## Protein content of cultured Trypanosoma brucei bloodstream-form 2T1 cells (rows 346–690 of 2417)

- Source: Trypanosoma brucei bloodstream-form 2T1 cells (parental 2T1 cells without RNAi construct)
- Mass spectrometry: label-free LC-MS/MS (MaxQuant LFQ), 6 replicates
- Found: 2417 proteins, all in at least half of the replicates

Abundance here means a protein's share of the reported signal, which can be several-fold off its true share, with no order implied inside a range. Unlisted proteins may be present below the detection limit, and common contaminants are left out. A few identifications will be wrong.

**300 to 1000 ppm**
Gene name,Protein name
ELO1,Fatty acid elongase 1
ELO2,Fatty acid elongase 2
MKT1,Post-transcriptional regulator MKT1
Tb11.1220,IQ calmodulin-binding protein
Tb11.v5.0195,"STAG domain containing protein, putative"
Tb11.v5.0196,"Proteasome subunit A N-terminal signature/Proteasome subunit, putative"
Tb927.1.180,"retrotransposon hot spot protein 1 (RHS1), putative"
Tb927.1.2100,Calpain-like protein 1.1
Tb927.1.4310,Flagellum attachment zone protein 2
Tb927.1.4830,phospholipase A1
Tb927.10.10390,trypanothione reductase
Tb927.10.1040,"serine peptidase, Clan SC, Family S10"
Tb927.10.10850,Protein argonaute-1
Tb927.10.1170,intraflagellar transport protein 172
Tb927.10.12040,"mitogen-activated protein kinase 11, putative"
Tb927.10.12510,"P-type H+-ATPase, putative"
Tb927.10.12700,"pyruvate dehydrogenase E1 alpha subunit, putative"
Tb927.10.12890,"bifunctional aminoacyl-tRNA synthetase, putative"
Tb927.10.13720,"RNA-binding protein 29, putative"
Tb927.10.14030,"hypothetical protein, conserved"
Tb927.10.14150,EnigmRBP1
Tb927.10.14490,"hypothetical protein, conserved"
Tb927.10.1450,Centrin arm-associated protein 1
Tb927.10.14500,"hypothetical protein, conserved"
Tb927.10.14700,"hypothetical protein, conserved"
Tb927.10.14790,"metallo-peptidase, Clan MG, Family M24"
Tb927.10.2190,"Protein of unknown function (DUF667), putative"
Tb927.10.2240,RNA binding protein
Tb927.10.2530,"adenylate kinase, putative"
Tb927.10.290,"proteasome alpha 2 subunit, putative"
Tb927.10.3200,"U2 splicing auxiliary factor, putative"
Tb927.10.3280,"60S ribosomal proteins L38, putative"
Tb927.10.4180,"TFIIF-stimulated CTD phosphatase, putative"
Tb927.10.4640,eukaryotic translation initiation factor 3 subunit l
Tb927.10.5140,Mitogen-activated protein kinase 6
Tb927.10.6080,"proteasome subunit beta type-5, putative"
Tb927.10.7500,fibrillarin
Tb927.10.830,"adenylate kinase, putative"
Tb927.10.8980,"hypothetical protein, conserved"
Tb927.11.1020,"ribokinase, putative"
Tb927.11.10240,ATP-dependent protease subunit HslV
Tb927.11.10690,"hypothetical protein, conserved"
Tb927.11.11900,Coatomer subunit gamma
Tb927.11.13230,"VAMP-associated protein, putative"
Tb927.11.13250,"eukaryotic translation initiation factor 2 gamma, putative"
Tb927.11.13280,Guide RNA binding protein 25
Tb927.11.1330,"Stress responsive A/B Barrel Domain, putative"
Tb927.11.14190,Tudor domain protein 1
Tb927.11.14880,"Paraflagellar Rod Proteome Component 9, putative"
Tb927.11.15100,
Tb927.11.15370,"Importin subunit beta-4, putative"
Tb927.11.1660,"vesicular transport protein (CDC48 homologue), putative"
Tb927.11.16730,dihydrolipoyl dehydrogenase
Tb927.11.1710,guide RNA-binding protein of 21 kDa
Tb927.11.1990,"arginyl-tRNA synthetase, putative"
Tb927.11.2470,"metallo-peptidase, Clan MF, Family M17"
Tb927.11.3030,"phosphoribosylpyrophosphate synthetase, putative"
Tb927.11.3250,"dynein heavy chain, putative"
Tb927.11.330,Myosin-like protein 1
Tb927.11.3570,"metallo-peptidase, Clan MA(E) Family M1"
Tb927.11.5440,"NADP-dependent malic enzyme, cytosolic"
Tb927.11.6440,"Essential Nuclear Factor, 49 kDa"
Tb927.11.670,epsinR
Tb927.11.7020,"proteasome alpha 7 subunit, putative"
Tb927.11.7080,acidocalcisomal pyrophosphatase
Tb927.11.720,Cytoskeleton-associated protein 30 kDa
Tb927.11.7560,Component of motile flagella 15
Tb927.11.8440,"haloacid dehalogenase-like hydrolase, putative"
Tb927.11.9640,"glycyl-tRNA synthetase, putative"
Tb927.2.2530,"hypothetical protein, conserved"
Tb927.2.280,"retrotransposon hot spot protein 2 (RHS2), putative"
Tb927.2.4370,trypanothione synthetase
Tb927.2.450,"retrotransposon hot spot protein 4 (RHS4), putative"
Tb927.2.5060,"GTP binding protein, putative"
Tb927.2.510,"retrotransposon hot spot protein 4 (RHS4), putative"
Tb927.2.5660,"adenylate kinase, putative"
Tb927.2.5980,"chaperone protein ClpB1, putative"
Tb927.3.1380,"ATP synthase subunit beta, mitochondrial"
Tb927.3.1790,"pyruvate dehydrogenase E1 beta subunit, putative"
Tb927.3.2600,"ATP-dependent DEAD/H RNA helicase, putative"
Tb927.3.3300,Flagellum attachment zone protein 19
Tb927.3.3750,"paraflagellar rod component, putative"
Tb927.3.4790,"Aminopeptidase M1, putative"
Tb927.3.5090,"tryparedoxin 2, putative"
Tb927.3.5490,Putative intraflagellar transport protein B2
Tb927.4.1080,"V-type ATPase, A subunit, putative"
Tb927.4.1270,"ruvB-like DNA helicase, putative"
Tb927.4.1540,"NAD dependent epimerase/dehydratase family, putative"
Tb927.4.2000,"ruvB-like DNA helicase, putative"
Tb927.4.2030,DNA/RNA-binding protein Alba 4
Tb927.4.2080,Coiled-coil and C2 domain-containing protein
Tb927.4.3060,"hypothetical protein, conserved"
Tb927.4.430,proteasome beta 7 subunit
Tb927.4.4690,"hypothetical protein, conserved"
Tb927.4.5010,"calreticulin, putative"
Tb927.4.590,ER membrane protein complex subunit 1
Tb927.5.1010,"hypothetical protein, conserved"
Tb927.5.1090,"threonyl-tRNA synthetase, putative"
Tb927.5.2570,eukaryotic translation initiation factor 3 subunit b
Tb927.5.295b,retrotransposon hotspot (RHS) protein 1
Tb927.5.3030,Intraflagellar transport protein 121
Tb927.5.360,75 kDa invariant surface glycoprotein
Tb927.5.3810,"orotidine-5-phosphate decarboxylase/orotate phosphoribosyltransferase, putative"
Tb927.5.390,"75 kDa invariant surface glycoprotein, putative"
Tb927.5.4500,"ras-like small GTPase, putative"
Tb927.5.890,"oligosaccharyl transferase subunit, putative"
Tb927.6.1520,Aquaglyceroporin 1
Tb927.6.1800,"protein phosphatase 2C, putative"
Tb927.6.2640,"importin alpha subunit, putative"
Tb927.6.2740,pyridoxal kinase
Tb927.6.3100,"Intraflagellar transport complex B protein 46 C terminal, putative"
Tb927.6.3840,reticulon domain protein
Tb927.6.400,"peptidase M20/M25/M40, putative"
Tb927.6.4000,"small glutamine-rich tetratricopeptide repeat protein, putative"
Tb927.6.4020,"hypothetical protein, conserved"
Tb927.6.4480,"valyl-tRNA synthetase, putative"
Tb927.6.4670,MORN repeat-containing protein 1
Tb927.6.5130,"60S acidic ribosomal protein P2, putative"
Tb927.6.740,"ATP-dependent DEAH-box RNA helicase, putative"
Tb927.7.1120,"trypanothione/tryparedoxin dependent peroxidase 1, cytosolic"
Tb927.7.2190,"translocon-associated protein (TRAP), alpha subunit, putative"
Tb927.7.2240,"hypothetical protein, conserved"
Tb927.7.2980,"Nitroreductase family, putative"
Tb927.7.3330,Flagellar attachment zone protein 10
Tb927.7.4290,Nuclear distribution protein C homolog
Tb927.7.4420,"proteasome alpha 3 subunit, putative"
Tb927.7.4470,"hypothetical protein, conserved"
Tb927.7.4700,"WD domain, G-beta repeat, putative"
Tb927.7.5820,"Monooxygenase, putative"
Tb927.7.6820,"hypothetical protein, conserved"
Tb927.7.6890,"methyltransferase domain containing protein, putative"
Tb927.7.7050,"hypothetical protein, conserved"
Tb927.7.7240,"leucine-rich repeat protein (LRRP), putative"
Tb927.7.7430,"ATP synthase F1, alpha subunit"
Tb927.8.1170,eukaryotic translation initiation factor 3 subunit h
Tb927.8.1550,"paraflagellar rod component, putative"
Tb927.8.1590,"ubiquitin-protein ligase, putative"
Tb927.8.2030,Posterior and Ventral Edge protein 1
Tb927.8.2070,Present in the outer mitochondrial membrane proteome 39-1
Tb927.8.2080,"Fungal tRNA ligase phosphodiesterase domain containing protein, putative"
Tb927.8.2200,"terbinafine resistance locus protein (yip1), putative"
Tb927.8.2250,"Fungal tRNA ligase phosphodiesterase domain containing protein, putative"
Tb927.8.3100,"coronin, putative"
Tb927.8.3250,"dynein heavy chain, putative"
Tb927.8.3750,nucleolar protein 56
Tb927.8.4210,"basal body component, putative"
Tb927.8.4280,"nuclear transport factor 2, putative"
Tb927.8.4770,small GTP-binding protein Rab18
Tb927.8.6110,"3-hydroxy-3-methylglutaryl-CoA synthase, putative"
Tb927.8.760,nucleolar RNA-binding protein
Tb927.8.7980,"Pyrophosphate-energized vacuolar membrane proton pump 2, putative"
Tb927.8.810,"radial spoke protein RSP9, putative"
Tb927.9.11540,posterior and ventral edge protein 2
Tb927.9.12510,"ATP-dependent DEAD/H RNA helicase, putative"
Tb927.9.14480,"dynein-associated protein, putative"
Tb927.9.15360,"40S ribosomal protein S6, putative"
Tb927.9.2520,microtubule-associated protein
Tb927.9.5040,cAMP-specific phosphodiesterase
Tb927.9.5190,proliferating cell nuclear antigen
Tb927.9.5320,"nucleolar RNA binding protein, putative"
Tb927.9.6250,arginine kinase
Tb927.9.6560,pseudokinase NRP1
Tb927.9.8000,"ubiquitin-protein ligase, putative"
Tb927.9.8720,"fructose-1,6-bisphosphatase"
Tb927.9.8990,"Ankyrin repeats (3 copies), putative"
Tb927.9.9060,"Lsm12 protein, putative"
Tb927.9.9780,"peptidyl-prolyl cis-trans isomerase (cyclophilin- 40), putative"
Tb927.9.9810,"hypothetical protein, conserved"

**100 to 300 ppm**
Gene,Protein name
PBP1,PAB1-binding protein 1
PIFTC3,Intraflagellar transport protein 56 homolog
Tb11.02.5420b,"NADPH-cytochrome p450 reductase, putative"
Tb11.v5.0394,"hypothetical protein, conserved"
Tb11.v5.0540,"amino acid transporter 8, putative"
Tb11.v5.0624,"retrotransposon hot spot protein (PHS), putative"
Tb927.1.2750,Uncharacterized protein
Tb927.1.3200,"Suppressor of G2 allele of SKP1, putative"
Tb927.1.3310,Uncharacterized protein
Tb927.1.4490,"N-acetyltransferase 2, putative"
Tb927.10.11700,"guanylate kinase, putative"
Tb927.10.12840,mitochondrial carrier protein
Tb927.10.13630,"glucosidase, putative"
Tb927.10.13670,serine/threonine protein phosphatase 5
Tb927.10.13710,"Activator of Hsp90 ATPase, N-terminal/Activator of Hsp90 ATPase homolog 1-like protein, putative"
Tb927.10.1390,Hypoxanthine-guanine-xanthine phosphoribosyltransferase
Tb927.10.14180,protein transport protein SEC13
Tb927.10.1420,"metallo-peptidase, Clan MG, Family M24"
Tb927.10.14460,"leucine-rich repeat protein (LRRP), putative"
Tb927.10.14740,"hypothetical protein, conserved"
Tb927.10.14750,Fibrillarin 2
Tb927.10.14760,"clathrin light chain, putative"
Tb927.10.14780,Canertinib-binding protein kinase 1
Tb927.10.14980,intraflagellar transport protein 52
Tb927.10.14990,intraflagellar transport protein 80
Tb927.10.1510,CCR4-NOT transcription complex subunit 1
Tb927.10.15180,"nucleosome assembly protein, putative"
Tb927.10.15350,histone H3 variant V
Tb927.10.170,"pseudouridine synthase, Cbf5p"
Tb927.10.230,"proteasome subunit alpha type-5, putative"
Tb927.10.2370,"Lupus La protein homolog, putative"
Tb927.10.2640,intraflagellar transport protein 81
Tb927.10.2770,"eukaryotic translation initiation factor 5, putative"
Tb927.10.2810,"hypothetical protein, conserved"
Tb927.10.3520,protease regulatory ATPase subunit 4
Tb927.10.390,"DUF2407 ubiquitin-like domain containing protein, putative"
Tb927.10.450,Component of motile flagella 62
Tb927.10.4710,"proteasome subunit beta type-2, putative"
Tb927.10.5950,"Serine/threonine-protein kinase NEK17, putative"
Tb927.10.6800,"developmentally regulated GTP-binding protein, putative"
Tb927.10.7570,"dihydrolipoamide acetyltransferase E2 subunit, putative"
Tb927.10.8020,prolyl endopeptidase
Tb927.10.8040,"beta adaptin, putative"
Tb927.10.9360,"L-2-hydroxyglutarate dehydrogenase, mitochondrial, putative"
Tb927.10.9430,"phosphoribosylpyrophosphate synthetase, putative"
Tb927.10.9800,60S ribosomal protein L22
Tb927.11.12150,flagellar pocket cytoskeletal protein bilbo1
Tb927.11.12530,Flagellum attachment zone protein 3
Tb927.11.12850,oligopeptidase b
Tb927.11.1430,Component of motile flagella 2
Tb927.11.14300,"Dynein intermediate chain, axonemal"
Tb927.11.15030,small GTPase
Tb927.11.15140,Cytoskeleton-associated protein 62 kDa
Tb927.11.15150,"1-acyl-sn-glycerol-3-phosphate acyltransferase, putative"
Tb927.11.15480,"heat shock protein Hsp20, putative"
Tb927.11.1560,"1,2-Dihydroxy-3-keto-5-methylthiopentene dioxygenase, putative"
Tb927.11.16810,"dynein light intermediate chain D1bLIC, putative"
Tb927.11.1740,intraflagellar transport protein 88
Tb927.11.1890,"Serine-threonine kinase receptor-associated protein, putative"
Tb927.11.2300,"eukaryotic peptide chain release factor subunit 1, putative"
Tb927.11.2360,"phenylalanyl-tRNA synthetase (beta subunit), putative"
Tb927.11.2400,Flabarin-like protein
Tb927.11.2430,"Cytoplasmic dynein 2 heavy chain (DYNC2H2), putative"
Tb927.11.2500,Metallocarboxypeptidase 1
Tb927.11.2540,"hypothetical protein, conserved"
Tb927.11.3220,metacaspase
Tb927.11.3730,"leucyl-tRNA synthetase, putative"
Tb927.11.3740,proteasome regulatory ATPase subunit 2
Tb927.11.4210,"U-box domain containing protein, putative"
Tb927.11.4910,predicted ankyrin repeat family protein
Tb927.11.5000,"Dynein intermediate chain 1, axonemal"
Tb927.11.5050,"fumarate hydratase, class I"
Tb927.11.5450,malic enzyme
Tb927.11.6170,"protein transport protein SEC31, putative"
Tb927.11.6420,"hypothetical protein, conserved"
Tb927.11.7270,"proteasome beta 3 subunit, putative"
Tb927.11.7707,"Tctex-1 family, putative"
Tb927.11.7840,ribonucleoside-diphosphate reductase large chain
Tb927.11.9420,"ATP synthase, putative"
Tb927.2.1210,"retrotransposon hot spot protein 4 (RHS4), putative"
Tb927.2.1680,"peptidyl-prolyl cis-trans isomerase, putative"
Tb927.2.2440,proteasome regulatory non-ATPase subunit 6
Tb927.2.3030,"ATP-dependent Clp protease subunit, heat shock protein 78 (HSP78), putative"
Tb927.2.3300,65 kDa invariant surface glycoprotein
Tb927.2.3315,unspecified product
Tb927.2.4580,
Tb927.2.560,"retrotransposon hot spot protein 4 (RHS4), putative"
Tb927.2.6000,glycosylphosphatidylinositol-specific phospholipase C
Tb927.3.1680,Eukaryotic translation initiation factor 3 subunit F
Tb927.3.2100,"hypothetical protein, conserved"
Tb927.3.2310,parkin coregulated gene protein
Tb927.3.2420,"Microsomal signal peptidase 12 kDa subunit (SPC12), putative"
Tb927.3.2900,eukaryotic translation initiation factor 2 subunit alpha
Tb927.3.3130,Present in the outer mitochondrial membrane proteome 24
Tb927.3.3180,Nucleoporin NUP98
Tb927.3.3410,"aspartyl aminopeptidase, putative"
Tb927.3.3490,High mobility group protein TDP1
Tb927.3.3610,"peroxisomal targeting signal 2 receptor, putative"
Tb927.3.3690,"flagellar radial spoke protein-like, putative"
Tb927.3.4680,"RAB GDP dissociation inhibitor alpha, putative"
Tb927.3.4800,"hypothetical protein, conserved"
Tb927.3.5060,"Ankyrin repeats (many copies)/Ankyrin repeats (3 copies), putative"
Tb927.3.5370,"hypothetical protein, conserved"
Tb927.3.5520,26S proteasome regulatory non-ATPase subunit
Tb927.3.5550,Intraflagellar transport protein 27 homolog
Tb927.3.780,proteasome alpha 7 subunit
Tb927.4.1920,"GPI transamidase subunit 16, putative"
Tb927.4.2310,"asparaginyl-tRNA synthetase, putative"
Tb927.4.2770,"hypothetical protein, conserved"
Tb927.4.360,"1,2-Dihydroxy-3-keto-5-methylthiopentene dioxygenase, putative"
Tb927.4.4040,"hypothetical protein, conserved"
Tb927.4.4700,"hypothetical protein, conserved"
Tb927.4.560,"Cytoplasmic dynein 2 heavy chain (DYNC2H1), putative"
Tb927.4.760,"AP-1 adapter complex gamma subunit, putative"
Tb927.5.1140,choline/ethanolamine kinase
Tb927.5.1300,"V-type proton ATPase subunit a, putative"
Tb927.5.1700,"replication Factor A 28 kDa subunit, putative"
Tb927.5.1730,Ecotin-like protein 4
Tb927.5.1880,Ecotin-like protein 2
Tb927.5.1930,"signal peptidase subunit, putative"
Tb927.5.2080,GMP reductase
Tb927.5.309b,"invariant surface glycoprotein, putative"
Tb927.5.3220,"signal peptidase type I, putative"
Tb927.5.3450,"eukaryotic translation initiation factor eIF2A, putative"
Tb927.5.3560,"vesicle-associated membrane protein, putative"
Tb927.5.3800,"glutamine hydrolysing (not ammonia-dependent) carbomoyl phosphate synthase, putative"
Tb927.5.3830,Dihydroorotate dehydrogenase (fumarate)
Tb927.5.4380,Kinetoplastid-specific Protein Phosphatase 1
Tb927.5.4560,"guanine deaminase, putative"
Tb927.5.930,NADH-dependent fumarate reductase
Tb927.5.950,"monothiol glutaredoxin, putative"
Tb927.6.1090,proteasome regulatory ATPase subunit 3
Tb927.6.2420,p22 protein precursor
Tb927.6.2550,"RNA-binding protein, putative"
Tb927.6.2700,small nuclear ribonucleoprotein Sm-E
Tb927.6.3940,"Autophagy-related protein 27, putative"
Tb927.6.4320,"Protein of unknown function (DUF2817), putative"
Tb927.6.4370,eukaryotic translation initiation factor 3 subunit d
Tb927.6.4590,"glutamyl-tRNA synthetase, putative"
Tb927.6.560,cysteine peptidase C (CPC)
Tb927.6.700,"alanyl-tRNA synthetase, putative"
Tb927.6.850,ccr4-not transcription complex subunit 2
Tb927.6.950,"cysteinyl-tRNA synthetase, putative"
Tb927.7.1780,"Adenine phosphoribosyltransferase, putative"
Tb927.7.240,"40S ribosomal protein S33, putative"
Tb927.7.3370,"Intraflagellar transport protein 74, putative"
Tb927.7.3980,tc40 antigen-like
Tb927.7.4060,"cysteine peptidase, Clan CA, family C2, putative"
Tb927.7.470,Enriched in surface-labeled proteome protein 14
Tb927.7.6090,eukaryotic translation initiation factor 3 subunit a
Tb927.8.1210,"hypothetical protein, conserved"
Tb927.8.1510,"ATP-dependent RNA helicase DBP2B, putative"
Tb927.8.2000,"cyclophilin, putative"
Tb927.8.2050,GDP-mannose pyrophosphorylase
Tb927.8.2520,"acetyl-CoA synthetase, putative"
Tb927.8.2640,"ubiquitin-activating enzyme E1, putative"
Tb927.8.2740,mitochondrial RNA binding protein
Tb927.8.2780,"RNA-binding protein RBP10, putative"
Tb927.8.3790,"paraflagellar rod component, putative"
Tb927.8.4660,"hypothetical protein, conserved"
Tb927.8.4780,Flagellar Member 3
Tb927.8.5760,"Ankyrin repeats (many copies)/Alpha/beta hydrolase family, putative"
Tb927.8.5880,"eukaryotic translation initiation factor 1A, putative"
Tb927.8.7610,"amino acid transporter 1, putative"
Tb927.8.7950,Flagellar Member 4
Tb927.8.900,splicing factor TSR1
Tb927.8.980,phosphoacetylglucosamine mutase
Tb927.9.11000,"ras-related protein RAB7, putative"
Tb927.9.11100,cAMP-dependent protein kinase catalytic subunit 1
Tb927.9.5150,"13 kDa ribonucleoprotein-associated protein, putative"
Tb927.9.5210,"glutaminyl-tRNA synthetase, putative"
Tb927.9.5730,nucleosome assembly protein-like protein
Tb927.9.5900,glutamate dehydrogenase
Tb927.9.8450,UMP/CMP kinase
Tb927.9.8820,"hypothetical protein, conserved"
Tb927.9.9290,polyadenylate-binding protein 1
Tb927.9.9940,parkin coregulated gene protein